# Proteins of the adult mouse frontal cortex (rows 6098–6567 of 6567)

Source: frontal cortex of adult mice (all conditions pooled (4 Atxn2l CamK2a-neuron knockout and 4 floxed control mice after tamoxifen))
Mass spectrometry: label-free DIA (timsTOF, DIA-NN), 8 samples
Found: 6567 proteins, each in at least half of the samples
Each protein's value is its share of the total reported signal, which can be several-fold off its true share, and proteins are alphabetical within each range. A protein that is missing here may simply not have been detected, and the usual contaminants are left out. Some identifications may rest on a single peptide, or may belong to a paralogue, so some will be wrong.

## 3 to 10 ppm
ABCA9
ACAD10
ADAM17
AHSA2P
BMP2K
BRD9
CASP6
CASP9
CHDH
CRY2
DHX16
DVL1
EPG5
EXD2
FBXW11
GLYCTK
HCFC2
IGF2
KCTD3
MEST
NMD3
PDF
PKNOX1
RAPGEF3
RINT1
RIOX1
SAMD8
SENP7
SIRT4
SMARCAD1
SPATA5
TAF4
TAF6L
THOC6
TMEM94
TOX
TPP1
UCK2
WAPL
WDR19
ZFAND5
ZNF346

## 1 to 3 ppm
gene	protein name	organism
AAGAB		
AATK		
ABCA3		
ABCC1		
ABCC5		
ABTB2		
ACTA1		
ACTR8		
ACVR2A		
AGPAT1		
ALDH1L2		
ALK		
AMOTL2		
ANKRD13C		
AOX1		
AP3S2		
APPBP2		
ARHGAP42		
ARHGEF25		
ARHGEF40		
ASCC2		
ASPHD1		
At5g03795	Probable glycosyltransferase At5g03795	Arabidopsis thaliana
ATXN7L3		
B4GALT4		
B9D1		
BBS4		
BBS5		
BICRA		
BRD7		
BRPF1		
BTRC		
C1orf216	Chromosome 1 open reading frame 216	Mustela putorius
C2orf49		
C4A		
CA7		
CABIN1		
CACNA1D		
CACNA1G		
CAND2		
CASP2		
CASP7		
CBX6		
CBX8		
CCDC120	Coiled-coil domain containing 120	Equus caballus
Ccdc184	Coiled-coil domain containing 184	Nannospalax galili
CCS		
CDADC1		
CDH20		
CDIP1		
CDYL2		
CHD6		
CHML		
CHST1		
CHUK		
CLUAP1		
CMSS1		
CNOT8		
COMMD7		
COQ10A		
CRIPT		
CROT		
CTDSPL		
DAZAP2		
DCAF13		
DDC		
DDX18		
DDX52		
DDX54		
DDX59		
DGCR2		
DHX40		
DICER1		
DIPK1A		
DNAAF9		
DNAJB9		
DNAJC17		
DNPEP		
DNTTIP2		
DOK4		
DR1		
DTNBP1		
DUS2		
DUSP7		
DUT		
DYRK2		
DYSF		
E2F4		
EDRF1		
EIF2AK4		
EIF4EBP1		
EMG1		
EOGT		
EPB41L5		
ERCC3		
ERMP1		
ESRRG		
EZH1		
FAM118B	Protein FAM118B	Vicugna pacos
FAM193A	Protein FAM193A isoform X8	Tursiops truncatus
Fam221a	Protein FAM221A	Burhinus bistriatus
FBLIM1		
FBXO21		
FBXO45		
FGD2		
FHOD1		
FIZ1		
FMNL3		
FMO5		
FNIP1		
FOXO1		
FRA10AC1		
FRMD6		
FRMPD1		
FSTL1		
GABPB1		
GAL3ST3		
GALT		
GAN		
GARRE1		
GATAD2A		
GCHFR		
GFPT2		
GMEB1		
GNPTAB		
GPAT3		
GRB14		
GSE1		
GUSB		
HAT1		
HDAC9		
HERC3		
HINT2		
HLTF		
HM13		
HMCES		
HS6ST3		
IFT122		
IFT140		
IGF2R		
IGHMBP2		
INSYN1		
INTS10		
INTS14		
INTS2		
IRS1		
ISG20L2		
ITIH1		
JADE2		
JMJD1C		
KANK1		
KANK2		
KANK3		
KATNA1		
KCNH4		
KCNIP1		
KCTD17		
KCTD5		
KDM3A		
KDM5A		
KDM5C		
KIF17		
KLHL2		
KLHL20		
KLHL36		
KMT2A		
KNDC1		
LARGE1		
LDB3		
LIAS		
LIN37		
LINGO3		
LONRF2		
LRP6		
LRRC1		
LRRC58		
LZTS2		
MAGED1		
MAN1A1		
MAP3K20		
MAPK4		
MARCHF1		
MAU2		
MBOAT7		
MCM3AP		
MCRS1		
MED12		
MED14		
MED23		
MED4		
METTL16		
MFHAS1		
MGAT5		
MGP		
MID1		
MSH3		
MSL3		
MTMR14		
MTRF1L		
NAAA		
NALCN		
NAV2		
NBEAL1		
NCAPD3		
NCOA3		
NDC1		
NDUFAF5		
NEK6		
NELFA		
NFATC1		
NFKB2		
NFRKB		
NHLRC1		
NHLRC3		
NMNAT1		
NOL10		
NR4A1		
NSD2		
NSMAF		
NUDT16L1		
NUDT8		
NUP160		
NXN		
NXT1		
OARD1		
ODF2		
PAPOLA		
PCF11		
PCYOX1L		
PDCD11		
PDE11A		
PDE9A		
PDLIM3		
PDZRN3		
PES1		
PEX13		
PEX6		
PGAM2		
PHF21A		
PHKG2		
PHLPP2		
PIGN		
PLA2G12A		
PLD1		
PLEKHG1		
PLEKHH3		
PLOD1		
PNO1		
POGLUT1		
POLD2		
POU3F3		
PPP1R3E		
PPP4R1		
PPP6R1		
PRDM10		
PRDM8		
PRELID3B		
PRKDC		
PRKN		
PRMT2		
PRPH		
PRR14		
PRR7		
PSMB8		
PTCHD1		
PTK7		
PTPN13		
PTPN2		
PTPRC		
PUM3		
RAB34		
RAB43		
RAPGEF6		
RBMS3		
RBPJ		
RBPMS		
RCC1L		
RCOR2		
RDH10		
RDH12		
RETREG2		
RFC1		
RFESD		
RGS19		
RNF149		
RNF157		
RNF213		
RNPC3		
RPGRIP1L		
RRP12		
RRP9		
RSBN1L		
RTL6		
SAMD4A		
SARS2		
SCGN		
SCRIB		
SEC24D		
SEMA3E		
SEMA5A		
SET		
SETD1A		
SEZ6		
SFSWAP		
SGCD		
SGSM3		
SH3BP4		
SHB		
SHH		
SKI		
SLC25A29		
SLC36A1		
SLC36A2		
SLC36A4		
SLC38A2		
SLC5A7		
SLC9A8		
SMC5		
SMUG1		
SOGA1		
SPHK2		
SRA1		
SRBD1		
SSNA1		
STAT2		
SUMF1		
SYNE2		
TAF13		
TAF2		
TAF7		
TBRG4		
TDP1		
THAP11		
THEM6		
TMEM151A	Transmembrane protein 151A	Capra hircus
tmem200b	Uncharacterized protein tmem200b	Notothenia coriiceps
TNFAIP3		
TOGARAM1		
TOR1AIP2		
TPRN		
TRAF6		
TRIM56		
TRIP6		
TRPC4AP		
TSNAX		
TTC14		
TTC19		
TYW5		
UBE2D1		
UBE2F		
UNC5B		
UNC79		
UQCR10		
UTP15		
UXT		
VILL		
VIRMA		
WDR18		
WDR74		
WDR83		
WIZ		
WWC2		
XIAP		
XRCC4		
YEATS2		
YRDC		
ZBTB14		
ZC3H11A		
ZC3H12C		
ZDHHC13		
ZDHHC21		
ZDHHC3		
ZFR2		
ZHX2		
ZNF260		
Znf280d	Zinc finger protein 280D isoform X6	Castor canadensis
ZNF48		
ZNF536		
ZNF592		
ZNF622		
ZNF687		
ZNF865		
ZYX		

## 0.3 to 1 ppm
ACTB
AREL1
BNIP3L
CCN3
CEP120
DDX56
DHRS3
ECHDC3
EMC9
EPM2A
FKBP11
FUCA1
GTPBP10
GXYLT1
JUN
KCTD9
MDN1
MED13
NCKAP1L
NDST1
NEURL1
PDLIM2
PFKFB4
PHACTR4
PHLDB2
PIAS2
POC5
PPP4R3B
RAC2
RFX1
RPP30
RUBCN
SCO2
SCRG1
SIL1
SLC12A7
SLC35E1
SOBP
SOX9
SRCAP
SYDE1
TSEN15
UFSP1
ZNF609

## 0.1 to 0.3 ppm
ATAD2B